# NCU03117 – Inosine-5'-monophosphate dehydrogenase in Neurospora crassa

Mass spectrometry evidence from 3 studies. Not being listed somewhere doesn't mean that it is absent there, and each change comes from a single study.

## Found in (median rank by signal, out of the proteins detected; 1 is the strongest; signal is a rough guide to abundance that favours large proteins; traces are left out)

- cultured cells: rank 250 of 3200 (2 studies, 170 to 320)
- conidia: rank 400 of 3600 (1 study)
- mycelium: rank 440 of 3600 (1 study)